Title: SAOUHSC_02243, Uncharacterized leukocidin-like protein 2, Staphylococcus aureus

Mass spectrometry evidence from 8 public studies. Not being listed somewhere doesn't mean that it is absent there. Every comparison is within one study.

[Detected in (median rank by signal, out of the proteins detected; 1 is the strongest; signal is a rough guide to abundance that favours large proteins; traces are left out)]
cultured cells	no. 510 of 1500 (6 studies, 39 to 880)

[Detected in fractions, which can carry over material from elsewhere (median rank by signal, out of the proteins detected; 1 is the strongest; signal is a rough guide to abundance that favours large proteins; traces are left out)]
cultured cells, cell surface	no. 14 of 750 (1 study)

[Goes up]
Staphylococcus aureus NCTC8325 cultures in Mueller-Hinton broth; stationary phase vs exponential phase: 3.5× (n=4)
ciprofloxacin-sensitive Staphylococcus aureus (strain NCTC 8325 background); A549 cell infection environment vs TSB medium: 4.2× (n=3)
Staphylococcus aureus USA300 JE2 strains grown in Mueller-Hinton broth; monensin-resistant mutant 3 vs susceptible parent strain: 1.8× (n=2)
Staphylococcus aureus USA300 JE2 strains grown in Mueller-Hinton broth; monensin-resistant mutant 4 vs susceptible parent strain: 1.6× (n=2)

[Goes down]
Staphylococcus aureus USA300 JE2 strains grown in Mueller-Hinton broth; monensin-resistant mutant 1 vs susceptible parent strain: 1.6× (n=2)